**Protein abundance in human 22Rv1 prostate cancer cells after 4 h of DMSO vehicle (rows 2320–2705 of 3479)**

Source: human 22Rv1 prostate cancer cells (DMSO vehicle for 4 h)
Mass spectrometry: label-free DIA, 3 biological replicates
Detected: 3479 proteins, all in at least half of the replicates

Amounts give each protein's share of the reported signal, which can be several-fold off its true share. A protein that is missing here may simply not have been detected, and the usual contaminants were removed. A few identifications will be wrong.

| rank | gene name | name | share (ppm) |
| --- | --- | --- | --- |
| 2320 | ZNF593 | Zinc finger protein 593 | 54 |
| 2321 | RTN1 | Reticulon-1 | 54 |
| 2322 | RANGRF | Ran guanine nucleotide release factor | 53 |
| 2323 | TRIP12 | E3 ubiquitin-protein ligase TRIP12 | 53 |
| 2324 | OVCA2 | Esterase OVCA2 | 53 |
| 2325 | WAPL | Wings apart-like protein homolog | 53 |
| 2326 | PCLAF | PCNA-associated factor | 53 |
| 2327 | PAPOLG | Poly(A) polymerase gamma | 53 |
| 2328 | MVD | Diphosphomevalonate decarboxylase | 53 |
| 2329 | RIF1 | Telomere-associated protein RIF1 | 53 |
| 2330 | MAK16 | Protein MAK16 homolog | 53 |
| 2331 | GATD1 | Glutamine amidotransferase-like class 1 domain-containing protein 1 | 53 |
| 2332 | SCARB1 | Scavenger receptor class B member 1 | 53 |
| 2333 | DHRS1 | Dehydrogenase/reductase SDR family member 1 | 53 |
| 2334 | PITHD1 | PITH domain-containing protein 1 | 53 |
| 2335 | CTCF | Transcriptional repressor CTCF | 53 |
| 2336 | CHTF18 | Chromosome transmission fidelity protein 18 homolog | 53 |
| 2337 | SMAP | Small acidic protein | 53 |
| 2338 | SRP19 | Signal recognition particle 19 kDa protein | 53 |
| 2339 | ITGA2 | Integrin alpha-2 | 53 |
| 2340 | NSL1 | Kinetochore-associated protein NSL1 homolog | 53 |
| 2341 | SCAF11 | Protein SCAF11 | 53 |
| 2342 | MCRIP2 | MAPK regulated corepressor interacting protein 2 | 53 |
| 2343 | TOMM40 | Mitochondrial import receptor subunit TOM40 homolog | 53 |
| 2344 | TTLL12 | Tubulin--tyrosine ligase-like protein 12 | 53 |
| 2345 | MAP2K3 | Dual specificity mitogen-activated protein kinase kinase 3 | 53 |
| 2346 | FAM98B | Protein FAM98B | 53 |
| 2347 | PDXP | Chronophin | 52 |
| 2348 | POP1 | Ribonucleases P/MRP protein subunit POP1 | 52 |
| 2349 | TREX1 | Three-prime repair exonuclease 1 | 52 |
| 2350 | C11orf68 | UPF0696 protein C11orf68 | 52 |
| 2351 | SEC23B | Protein transport protein Sec23B | 52 |
| 2352 | TOX3 | TOX high mobility group box family member 3 | 52 |
| 2353 | STAG1 | Cohesin subunit SA-1 | 52 |
| 2354 | FXR1 | RNA-binding protein FXR1 | 52 |
| 2355 | SNAP23 | Synaptosomal-associated protein 23 | 52 |
| 2356 | NSA2 | Ribosome biogenesis protein NSA2 homolog | 52 |
| 2357 | TBC1D5 | TBC1 domain family member 5 | 52 |
| 2358 | AKAP8L | A-kinase anchor protein 8-like | 52 |
| 2359 | GYS1 | Glycogen [starch] synthase, muscle | 52 |
| 2360 | ARID1A | AT-rich interactive domain-containing protein 1A | 52 |
| 2361 | PLEKHA7 | Pleckstrin homology domain-containing family A member 7 | 52 |
| 2362 | ARL6IP4 | ADP-ribosylation factor-like protein 6-interacting protein 4 | 52 |
| 2363 | IMP4 | U3 small nucleolar ribonucleoprotein protein IMP4 | 52 |
| 2364 | LRCH4 | Leucine-rich repeat and calponin homology domain-containing protein 4 | 52 |
| 2365 | HSPBP1 | Hsp70-binding protein 1 | 52 |
| 2366 | ATAD1 | Outer mitochondrial transmembrane helix translocase | 52 |
| 2367 | STXBP3 | Syntaxin-binding protein 3 | 52 |
| 2368 | VRK3 | Serine/threonine-protein kinase VRK3 | 51 |
| 2369 | TASOR2 | Protein TASOR 2 | 51 |
| 2370 | MSI1 | RNA-binding protein Musashi homolog 1 | 51 |
| 2371 | TMEM43 | Transmembrane protein 43 | 51 |
| 2372 | STX16 | Syntaxin-16 | 51 |
| 2373 | CPNE3 | Copine-3 | 51 |
| 2374 | INPPL1 | Phosphatidylinositol 3,4,5-trisphosphate 5-phosphatase 2 | 51 |
| 2375 | STX5 | Syntaxin-5 | 51 |
| 2376 | UBE2G2 | Ubiquitin-conjugating enzyme E2 G2 | 51 |
| 2377 | MRPS26 | Small ribosomal subunit protein mS26 | 51 |
| 2378 | SAR1A | Small COPII coat GTPase SAR1A | 51 |
| 2379 | BAZ1A | Bromodomain adjacent to zinc finger domain protein 1A | 51 |
| 2380 | FN3K | Fructosamine-3-kinase | 51 |
| 2381 | TIMP1 | Metalloproteinase inhibitor 1 | 51 |
| 2382 | LSG1 | Large subunit GTPase 1 homolog | 51 |
| 2383 | NEMP1 | Nuclear envelope integral membrane protein 1 | 51 |
| 2384 | SMC4 | Structural maintenance of chromosomes protein 4 | 51 |
| 2385 | COMTD1 | Catechol O-methyltransferase domain-containing protein 1 | 50 |
| 2386 | DDX3Y | ATP-dependent RNA helicase DDX3Y | 50 |
| 2387 | ST3GAL1 | CMP-N-acetylneuraminate-beta-galactosamide-alpha-2,3-sialyltransferase 1 | 50 |
| 2388 | PPP1R10 | Serine/threonine-protein phosphatase 1 regulatory subunit 10 | 50 |
| 2389 | RABIF | Guanine nucleotide exchange factor MSS4 | 50 |
| 2390 | TRIM59 | Tripartite motif-containing protein 59 | 50 |
| 2391 | PLXNB2 | Plexin-B2 | 50 |
| 2392 | TIMELESS | Protein timeless homolog | 50 |
| 2393 | PNP | Purine nucleoside phosphorylase | 50 |
| 2394 | RETREG3 | Reticulophagy regulator 3 | 50 |
| 2395 | ABCF3 | ATP-binding cassette sub-family F member 3 | 50 |
| 2396 | ARPC4 | Actin-related protein 2/3 complex subunit 4 | 50 |
| 2397 | MPG | DNA-3-methyladenine glycosylase | 50 |
| 2398 | HID1 | Protein HID1 | 50 |
| 2399 | EP400 | E1A-binding protein p400 | 50 |
| 2400 | NOL3 | Nucleolar protein 3 | 50 |
| 2401 | EXOSC8 | Exosome complex component RRP43 | 50 |
| 2402 | LAS1L | Ribosomal biogenesis protein LAS1L | 50 |
| 2403 | TUSC2 | Tumor suppressor candidate 2 | 50 |
| 2404 | CLCC1 | Chloride channel CLIC-like protein 1 | 50 |
| 2405 | P4HA2 | Prolyl 4-hydroxylase subunit alpha-2 | 50 |
| 2406 | SCAMP2 | Secretory carrier-associated membrane protein 2 | 50 |
| 2407 | CSTF3 | Cleavage stimulation factor subunit 3 | 50 |
| 2408 | ERO1A | ERO1-like protein alpha | 50 |
| 2409 | STRIP1 | Striatin-interacting protein 1 | 49 |
| 2410 | DDR1 | Epithelial discoidin domain-containing receptor 1 | 49 |
| 2411 | HARS2 | Histidine--tRNA ligase, mitochondrial | 49 |
| 2412 | EPS8 | Epidermal growth factor receptor kinase substrate 8 | 49 |
| 2413 | MESD | LRP chaperone MESD | 49 |
| 2414 | DHRS7B | Dehydrogenase/reductase SDR family member 7B | 49 |
| 2415 | HGS | Hepatocyte growth factor-regulated tyrosine kinase substrate | 49 |
| 2416 | CANT1 | Soluble calcium-activated nucleotidase 1 | 49 |
| 2417 | ETV6 | Transcription factor ETV6 | 49 |
| 2418 | EIF2B5 | Translation initiation factor eIF2B subunit epsilon | 49 |
| 2419 | FXN | Frataxin, mitochondrial | 49 |
| 2420 | TOM1L2 | TOM1-like protein 2 | 49 |
| 2421 | HIBCH | 3-hydroxyisobutyryl-CoA hydrolase, mitochondrial | 49 |
| 2422 | RRM2 | Ribonucleoside-diphosphate reductase subunit M2 | 49 |
| 2423 | UBE2V1 | Ubiquitin-conjugating enzyme E2 variant 1 | 49 |
| 2424 | NSD2 | Histone-lysine N-methyltransferase NSD2 | 49 |
| 2425 | RDH11 | Retinol dehydrogenase 11 | 49 |
| 2426 | PNO1 | RNA-binding protein PNO1 | 49 |
| 2427 | ADO | 2-aminoethanethiol dioxygenase | 49 |
| 2428 | ADSS1 | Adenylosuccinate synthetase isozyme 1 | 49 |
| 2429 | STX18 | Syntaxin-18 | 49 |
| 2430 | RNF5 | E3 ubiquitin-protein ligase RNF5 | 49 |
| 2431 | SLC25A1 | Tricarboxylate transport protein, mitochondrial | 49 |
| 2432 | RMDN3 | Regulator of microtubule dynamics protein 3 | 49 |
| 2433 | IQGAP1 | Ras GTPase-activating-like protein IQGAP1 | 49 |
| 2434 | PPME1 | Protein phosphatase methylesterase 1 | 49 |
| 2435 | OGA | Protein O-GlcNAcase | 49 |
| 2436 | ZNF592 | Zinc finger protein 592 | 49 |
| 2437 | PYCR3 | Pyrroline-5-carboxylate reductase 3 | 49 |
| 2438 | EIF4A3 | Eukaryotic initiation factor 4A-III | 48 |
| 2439 | YIPF3 | Protein YIPF3 | 48 |
| 2440 | SENP3 | Sentrin-specific protease 3 | 48 |
| 2441 | MED18 | Mediator of RNA polymerase II transcription subunit 18 | 48 |
| 2442 | G6PD | Glucose-6-phosphate 1-dehydrogenase | 48 |
| 2443 | ATL3 | Atlastin-3 | 48 |
| 2444 | NKAP | NF-kappa-B-activating protein | 48 |
| 2445 | RBM42 | RNA-binding protein 42 | 48 |
| 2446 | TIPIN | TIMELESS-interacting protein | 48 |
| 2447 | EXOSC1 | Exosome complex component CSL4 | 48 |
| 2448 | OPA1 | Dynamin-like GTPase OPA1, mitochondrial | 48 |
| 2449 | GCAT | 2-amino-3-ketobutyrate coenzyme A ligase, mitochondrial | 48 |
| 2450 | SUPT5H | Transcription elongation factor SPT5 | 48 |
| 2451 | SNX27 | Sorting nexin-27 | 48 |
| 2452 | ZFYVE19 | Abscission/NoCut checkpoint regulator | 48 |
| 2453 | MRPS12 | Small ribosomal subunit protein uS12m | 48 |
| 2454 | EXOSC5 | Exosome complex component RRP46 | 48 |
| 2455 | TRIM3 | Tripartite motif-containing protein 3 | 48 |
| 2456 | CPT2 | Carnitine O-palmitoyltransferase 2, mitochondrial | 48 |
| 2457 | NOL9 | Polynucleotide 5'-hydroxyl-kinase NOL9 | 48 |
| 2458 | TMT1B | Thiol S-methyltransferase TMT1B | 48 |
| 2459 | TBX3 | T-box transcription factor TBX3 | 48 |
| 2460 | PRKAA1 | 5'-AMP-activated protein kinase catalytic subunit alpha-1 | 48 |
| 2461 | CCDC50 | Coiled-coil domain-containing protein 50 | 48 |
| 2462 | FAM114A2 | Protein FAM114A2 | 48 |
| 2463 | BORCS5 | BLOC-1-related complex subunit 5 | 47 |
| 2464 | ANKRD17/ANKHD1 | Ankyrin repeat domain-containing protein 17 | 47 |
| 2465 | COG4 | Conserved oligomeric Golgi complex subunit 4 | 47 |
| 2466 | CXorf38 | Uncharacterized protein CXorf38 | 47 |
| 2467 | HEATR1 | HEAT repeat-containing protein 1 | 47 |
| 2468 | DCXR | L-xylulose reductase | 47 |
| 2469 | TTF2 | Transcription termination factor 2 | 47 |
| 2470 | GFER | FAD-linked sulfhydryl oxidase ALR | 47 |
| 2471 | UFD1 | Ubiquitin recognition factor in ER-associated degradation protein 1 | 47 |
| 2472 | SEC61A1 | Protein transport protein Sec61 subunit alpha isoform 1 | 47 |
| 2473 | MPI | Mannose-6-phosphate isomerase | 47 |
| 2474 | LLGL2 | LLGL scribble cell polarity complex component 2 | 47 |
| 2475 | GLRX3 | Glutaredoxin-3 | 47 |
| 2476 | TUBGCP3 | Gamma-tubulin complex component 3 | 47 |
| 2477 | ITPR3 | Inositol 1,4,5-trisphosphate-gated calcium channel ITPR3 | 47 |
| 2478 | MCM10 | Protein MCM10 homolog | 47 |
| 2479 | WASF2 | Actin-binding protein WASF2 | 47 |
| 2480 | HARS1 | Histidine--tRNA ligase, cytoplasmic | 47 |
| 2481 | GTF2B | Transcription initiation factor IIB | 47 |
| 2482 | PRMT5 | Protein arginine N-methyltransferase 5 | 46 |
| 2483 | NCBP2AS2 | Protein NCBP2AS2 | 46 |
| 2484 | NDUFAF1 | Complex I intermediate-associated protein 30, mitochondrial | 46 |
| 2485 | GSK3A | Glycogen synthase kinase-3 alpha | 46 |
| 2486 | ATG9A | Autophagy-related protein 9A | 46 |
| 2487 | VGLL4 | Transcription cofactor vestigial-like protein 4 | 46 |
| 2488 | ARG2 | Arginase-2, mitochondrial | 46 |
| 2489 | FAT1 | Protocadherin Fat 1 | 46 |
| 2490 | DIP2B | Disco-interacting protein 2 homolog B | 46 |
| 2491 | ELOA | Elongin-A | 46 |
| 2492 | KIF11 | Kinesin-like protein KIF11 | 46 |
| 2493 | COPZ1 | Coatomer subunit zeta-1 | 46 |
| 2494 | SAP30BP | SAP30-binding protein | 46 |
| 2495 | SOD3 | Extracellular superoxide dismutase [Cu-Zn] | 46 |
| 2496 | UAP1L1 | UDP-N-acetylhexosamine pyrophosphorylase-like protein 1 | 46 |
| 2497 | NDC80 | Kinetochore protein NDC80 homolog | 46 |
| 2498 | DHX33 | ATP-dependent RNA helicase DHX33 | 46 |
| 2499 | BAIAP2 | BAR/IMD domain-containing adapter protein 2 | 46 |
| 2500 | POF1B | Protein POF1B | 46 |
| 2501 | DHPS | Deoxyhypusine synthase | 46 |
| 2502 | CEBPZ | CCAAT/enhancer-binding protein zeta | 46 |
| 2503 | AR | Androgen receptor | 46 |
| 2504 | FBXO30 | F-box only protein 30 | 46 |
| 2505 | PRRC2B | Protein PRRC2B | 45 |
| 2506 | ATP6V1G1 | V-type proton ATPase subunit G 1 | 45 |
| 2507 | TIMM10B | Mitochondrial import inner membrane translocase subunit Tim10 B | 45 |
| 2508 | ZNF574 | Zinc finger protein 574 | 45 |
| 2509 | POLR1B | DNA-directed RNA polymerase I subunit RPA2 | 45 |
| 2510 | STX3 | Syntaxin-3 | 45 |
| 2511 | PUM2 | Pumilio homolog 2 | 45 |
| 2512 | RBM15B | Putative RNA-binding protein 15B | 45 |
| 2513 | HSPB8 | Heat shock protein beta-8 | 45 |
| 2514 | ZC3HC1 | Zinc finger C3HC-type protein 1 | 45 |
| 2515 | AZGP1 | Zinc-alpha-2-glycoprotein | 45 |
| 2516 | YEATS4 | YEATS domain-containing protein 4 | 45 |
| 2517 | ADPRS | ADP-ribosylhydrolase ARH3 | 45 |
| 2518 | CSK | Tyrosine-protein kinase CSK | 45 |
| 2519 | YBX2 | Y-box-binding protein 2 | 45 |
| 2520 | MRM2 | rRNA methyltransferase 2, mitochondrial | 45 |
| 2521 | CNN3 | Calponin-3 | 45 |
| 2522 | RFX1 | MHC class II regulatory factor RFX1 | 45 |
| 2523 | RFC3 | Replication factor C subunit 3 | 45 |
| 2524 | HPDL | 4-hydroxyphenylpyruvate dioxygenase-like protein | 45 |
| 2525 | OTUD6B | Deubiquitinase OTUD6B | 45 |
| 2526 | UBE2D3/UBE2D2 | Ubiquitin-conjugating enzyme E2 D3 | 44 |
| 2527 | SCCPDH | Saccharopine dehydrogenase-like oxidoreductase | 44 |
| 2528 | BCCIP | BRCA2 and CDKN1A-interacting protein | 44 |
| 2529 | SCAF1 | Splicing factor, arginine/serine-rich 19 | 44 |
| 2530 | AHCYL1/AHCYL2 | S-adenosylhomocysteine hydrolase-like protein 1 | 44 |
| 2531 | ZNF512B | Zinc finger protein 512B | 44 |
| 2532 | SVIP | Small VCP/p97-interacting protein | 44 |
| 2533 | CHMP1B | Charged multivesicular body protein 1b | 44 |
| 2534 | WBP4 | WW domain-binding protein 4 | 44 |
| 2535 | NFX1 | Transcriptional repressor NF-X1 | 44 |
| 2536 | ALDH2 | Aldehyde dehydrogenase, mitochondrial | 44 |
| 2537 | SLMAP | Sarcolemmal membrane-associated protein | 44 |
| 2538 | ARVCF | Splicing regulator ARVCF | 44 |
| 2539 | UBAP1 | Ubiquitin-associated protein 1 | 44 |
| 2540 | ZNRF2 | E3 ubiquitin-protein ligase ZNRF2 | 44 |
| 2541 | NBAS | NBAS subunit of NRZ tethering complex | 44 |
| 2542 | AKAP9 | A-kinase anchor protein 9 | 44 |
| 2543 | DPH5 | Diphthine methyl ester synthase | 44 |
| 2544 | ZC3H4 | Zinc finger CCCH domain-containing protein 4 | 44 |
| 2545 | CIZ1 | Cip1-interacting zinc finger protein | 44 |
| 2546 | MRPL28 | Large ribosomal subunit protein bL28m | 44 |
| 2547 | PRPF40A | Pre-mRNA-processing factor 40 homolog A | 44 |
| 2548 | LRRC8A | Volume-regulated anion channel subunit LRRC8A | 44 |
| 2549 | RCN2 | Reticulocalbin-2 | 44 |
| 2550 | INTS13 | Integrator complex subunit 13 | 44 |
| 2551 | MGAT1 | Alpha-1,3-mannosyl-glycoprotein 2-beta-N-acetylglucosaminyltransferase | 44 |
| 2552 | TFIP11 | Tuftelin-interacting protein 11 | 44 |
| 2553 | SAPCD2 | Suppressor APC domain-containing protein 2 | 44 |
| 2554 | APOO | MICOS complex subunit MIC26 | 44 |
| 2555 | BAIAP2L1 | BAR/IMD domain-containing adapter protein 2-like 1 | 44 |
| 2556 | SMPDL3B | Acid sphingomyelinase-like phosphodiesterase 3b | 44 |
| 2557 | QTRT2 | Queuine tRNA-ribosyltransferase accessory subunit 2 | 43 |
| 2558 | GOLGA7 | Golgin subfamily A member 7 | 43 |
| 2559 | RSBN1L | Lysine-specific demethylase RSBN1L | 43 |
| 2560 | RCOR1 | REST corepressor 1 | 43 |
| 2561 | GBA1 | Lysosomal acid glucosylceramidase | 43 |
| 2562 | XIAP | E3 ubiquitin-protein ligase XIAP | 43 |
| 2563 | SYTL1 | Synaptotagmin-like protein 1 | 43 |
| 2564 | NAB2 | NGFI-A-binding protein 2 | 43 |
| 2565 | COMMD6 | COMM domain-containing protein 6 | 43 |
| 2566 | DUS1L | tRNA-dihydrouridine(16/17) synthase [NAD(P)(+)]-like | 43 |
| 2567 | SOAT1 | Sterol O-acyltransferase 1 | 43 |
| 2568 | CASP6 | Caspase-6 | 43 |
| 2569 | EXOSC2 | Exosome complex component RRP4 | 43 |
| 2570 | RPF1 | Ribosome production factor 1 | 43 |
| 2571 | SUN1 | SUN domain-containing protein 1 | 43 |
| 2572 | ZDHHC5 | Palmitoyltransferase ZDHHC5 | 43 |
| 2573 | GLA | Alpha-galactosidase A | 43 |
| 2574 | AFDN | Afadin | 43 |
| 2575 | SOD2 | Superoxide dismutase [Mn], mitochondrial | 43 |
| 2576 | RBM17 | Splicing factor 45 | 43 |
| 2577 | DPF2 | Zinc finger protein ubi-d4 | 42 |
| 2578 | FYTTD1 | UAP56-interacting factor | 42 |
| 2579 | CCDC22 | Coiled-coil domain-containing protein 22 | 42 |
| 2580 | ZC3H13 | Zinc finger CCCH domain-containing protein 13 | 42 |
| 2581 | FADS1 | Acyl-CoA (8-3)-desaturase | 42 |
| 2582 | NECAP2 | Adaptin ear-binding coat-associated protein 2 | 42 |
| 2583 | RBM33 | RNA-binding protein 33 | 42 |
| 2584 | CLN6 | Ceroid-lipofuscinosis neuronal protein 6 | 42 |
| 2585 | ZMPSTE24 | CAAX prenyl protease 1 homolog | 42 |
| 2586 | BDH2 | Dehydrogenase/reductase SDR family member 6 | 42 |
| 2587 | REEP5 | Receptor expression-enhancing protein 5 | 42 |
| 2588 | PPIP5K2 | Inositol hexakisphosphate and diphosphoinositol-pentakisphosphate kinase 2 | 42 |
| 2589 | EDC3 | Enhancer of mRNA-decapping protein 3 | 42 |
| 2590 | NPC2 | NPC intracellular cholesterol transporter 2 | 42 |
| 2591 | NDUFB9 | NADH dehydrogenase [ubiquinone] 1 beta subcomplex subunit 9 | 42 |
| 2592 | RREB1 | Ras-responsive element-binding protein 1 | 42 |
| 2593 | CPSF1 | Cleavage and polyadenylation specificity factor subunit 1 | 42 |
| 2594 | GOLGA2 | Golgin subfamily A member 2 | 42 |
| 2595 | MRGBP | MRG/MORF4L-binding protein | 42 |
| 2596 | SPDEF | SAM pointed domain-containing Ets transcription factor | 42 |
| 2597 | DCP1A | mRNA-decapping enzyme 1A | 42 |
| 2598 | CDKN2AIP | CDKN2A-interacting protein | 42 |
| 2599 | INO80C | INO80 complex subunit C | 41 |
| 2600 | PARN | Poly(A)-specific ribonuclease PARN | 41 |
| 2601 | EEFSEC | Selenocysteine-specific elongation factor | 41 |
| 2602 | UGGT1 | UDP-glucose:glycoprotein glucosyltransferase 1 | 41 |
| 2603 | POLE3 | DNA polymerase epsilon subunit 3 | 41 |
| 2604 | SMAP2 | Stromal membrane-associated protein 2 | 41 |
| 2605 | TUBGCP2 | Gamma-tubulin complex component 2 | 41 |
| 2606 | SUN2 | SUN domain-containing protein 2 | 41 |
| 2607 | PAM16 | Mitochondrial import inner membrane translocase subunit TIM16 | 41 |
| 2608 | GHDC | GH3 domain-containing protein | 41 |
| 2609 | ADK | Adenosine kinase | 41 |
| 2610 | CHID1 | Chitinase domain-containing protein 1 | 41 |
| 2611 | APLN | Apelin | 41 |
| 2612 | RMI2 | RecQ-mediated genome instability protein 2 | 41 |
| 2613 | COPB1 | Coatomer subunit beta | 41 |
| 2614 | APMAP | Adipocyte plasma membrane-associated protein | 41 |
| 2615 | ENDOD1 | Endonuclease domain-containing 1 protein | 41 |
| 2616 | REXO2 | Oligoribonuclease, mitochondrial | 41 |
| 2617 | MTCL2 | Microtubule cross-linking factor 2 | 41 |
| 2618 | POLE4 | DNA polymerase epsilon subunit 4 | 41 |
| 2619 | IQGAP3 | Ras GTPase-activating-like protein IQGAP3 | 41 |
| 2620 | ZW10 | Centromere/kinetochore protein zw10 homolog | 41 |
| 2621 | SIGIRR | Single Ig IL-1-related receptor | 41 |
| 2622 | ZNF316 | Zinc finger protein 316 | 41 |
| 2623 | VPS52 | Vacuolar protein sorting-associated protein 52 homolog | 41 |
| 2624 | TARS1 | Threonine--tRNA ligase 1, cytoplasmic | 41 |
| 2625 | GTPBP10 | GTP-binding protein 10 | 41 |
| 2626 | SYMPK | Symplekin | 41 |
| 2627 | GAN | Gigaxonin | 41 |
| 2628 | COMMD9 | COMM domain-containing protein 9 | 41 |
| 2629 | WDR13 | WD repeat-containing protein 13 | 41 |
| 2630 | LSM14A | Protein LSM14 homolog A | 41 |
| 2631 | PPP6C | Serine/threonine-protein phosphatase 6 catalytic subunit | 41 |
| 2632 | LYAR | Cell growth-regulating nucleolar protein | 40 |
| 2633 | RBM5/RBM10 | RNA-binding protein 5 | 40 |
| 2634 | CFDP1 | Craniofacial development protein 1 | 40 |
| 2635 | ITGAV | Integrin alpha-V | 40 |
| 2636 | MED13L | Mediator of RNA polymerase II transcription subunit 13-like | 40 |
| 2637 | MRPL33 | Large ribosomal subunit protein bL33m | 40 |
| 2638 | PIK3R2 | Phosphatidylinositol 3-kinase regulatory subunit beta | 40 |
| 2639 | GEMIN5 | Gem-associated protein 5 | 40 |
| 2640 | EXOSC7 | Exosome complex component RRP42 | 40 |
| 2641 | ZMYM3 | Zinc finger MYM-type protein 3 | 40 |
| 2642 | PNKD | Probable thioesterase PNKD | 40 |
| 2643 | PTPRF | Receptor-type tyrosine-protein phosphatase F | 40 |
| 2644 | GBF1 | Golgi-specific brefeldin A-resistance guanine nucleotide exchange factor 1 | 40 |
| 2645 | CDCA5 | Sororin | 40 |
| 2646 | YTHDC1 | YTH domain-containing protein 1 | 40 |
| 2647 | ZC3H15 | Zinc finger CCCH domain-containing protein 15 | 40 |
| 2648 | AKAP12 | A-kinase anchor protein 12 | 40 |
| 2649 | NCBP2 | Nuclear cap-binding protein subunit 2 | 40 |
| 2650 | GGACT | Gamma-glutamylaminecyclotransferase | 40 |
| 2651 | DOCK6 | Dedicator of cytokinesis protein 6 | 40 |
| 2652 | CBX1 | Chromobox protein homolog 1 | 40 |
| 2653 | THUMPD3 | tRNA (guanine(6)-N(2))-methyltransferase THUMP3 | 40 |
| 2654 | LSM8 | U6 snRNA-associated Sm-like protein LSm8 | 40 |
| 2655 | LARP4B | La-related protein 4B | 40 |
| 2656 | INTS1 | Integrator complex subunit 1 | 40 |
| 2657 | SLAIN1 | SLAIN motif-containing protein 1 | 40 |
| 2658 | SMTN | Smoothelin | 40 |
| 2659 | FANCI | Fanconi anemia group I protein | 40 |
| 2660 | UCHL3 | Ubiquitin carboxyl-terminal hydrolase isozyme L3 | 39 |
| 2661 | EXOC7 | Exocyst complex component 7 | 39 |
| 2662 | MARK2 | Serine/threonine-protein kinase MARK2 | 39 |
| 2663 | HLA-C | HLA class I histocompatibility antigen, C alpha chain | 39 |
| 2664 | KIF1B | Kinesin-like protein KIF1B | 39 |
| 2665 | DUSP23 | Dual specificity protein phosphatase 23 | 39 |
| 2666 | MRPL2 | Large ribosomal subunit protein uL2m | 39 |
| 2667 | GOSR1 | Golgi SNAP receptor complex member 1 | 39 |
| 2668 | ATOX1 | Copper transport protein ATOX1 | 39 |
| 2669 | TMA16 | Translation machinery-associated protein 16 | 39 |
| 2670 | NKIRAS2 | NF-kappa-B inhibitor-interacting Ras-like protein 2 | 39 |
| 2671 | NDUFA8 | NADH dehydrogenase [ubiquinone] 1 alpha subcomplex subunit 8 | 39 |
| 2672 | SHC1 | SHC-transforming protein 1 | 39 |
| 2673 | TBCC | Tubulin-specific chaperone C | 39 |
| 2674 | SRP54 | Signal recognition particle subunit SRP54 | 39 |
| 2675 | NOP9 | Nucleolar protein 9 | 39 |
| 2676 | AP1G2 | AP-1 complex subunit gamma-like 2 | 39 |
| 2677 | ARPC1B | Actin-related protein 2/3 complex subunit 1B | 39 |
| 2678 | CCNT1 | Cyclin-T1 | 39 |
| 2679 | MAN1A2 | Mannosyl-oligosaccharide 1,2-alpha-mannosidase IB | 39 |
| 2680 | PICALM | Phosphatidylinositol-binding clathrin assembly protein | 39 |
| 2681 | TRIM25 | E3 ubiquitin/ISG15 ligase TRIM25 | 39 |
| 2682 | CLIC4 | Chloride intracellular channel protein 4 | 39 |
| 2683 | PUM3 | Pumilio homolog 3 | 39 |
| 2684 | SERPINB6 | Serpin B6 | 39 |
| 2685 | DYNC1LI2 | Cytoplasmic dynein 1 light intermediate chain 2 | 39 |
| 2686 | CREB3L4 | Cyclic AMP-responsive element-binding protein 3-like protein 4 | 39 |
| 2687 | TPPP3 | Tubulin polymerization-promoting protein family member 3 | 39 |
| 2688 | TAP1 | Antigen peptide transporter 1 | 38 |
| 2689 | KIFC1 | Kinesin-like protein KIFC1 | 38 |
| 2690 | PIGK | GPI-anchor transamidase | 38 |
| 2691 | PLEKHA5 | Pleckstrin homology domain-containing family A member 5 | 38 |
| 2692 | RHOT2 | Mitochondrial Rho GTPase 2 | 38 |
| 2693 | TACC3 | Transforming acidic coiled-coil-containing protein 3 | 38 |
| 2694 | CBR3 | Carbonyl reductase [NADPH] 3 | 38 |
| 2695 | MRPL51 | Large ribosomal subunit protein mL51 | 38 |
| 2696 | DPM3 | Dolichol-phosphate mannosyltransferase subunit 3 | 38 |
| 2697 | SELENOO | Protein adenylyltransferase SelO, mitochondrial | 38 |
| 2698 | RABEP2 | Rab GTPase-binding effector protein 2 | 38 |
| 2699 | POLRMT | DNA-directed RNA polymerase, mitochondrial | 38 |
| 2700 | IRF2BPL | Probable E3 ubiquitin-protein ligase IRF2BPL | 38 |
| 2701 | AQR | RNA helicase aquarius | 38 |
| 2702 | NTMT1 | N-terminal Xaa-Pro-Lys N-methyltransferase 1 | 38 |
| 2703 | LRPAP1 | Alpha-2-macroglobulin receptor-associated protein | 38 |
| 2704 | SNRNP40 | U5 small nuclear ribonucleoprotein 40 kDa protein | 38 |
| 2705 | OSTF1 | Osteoclast-stimulating factor 1 | 38 |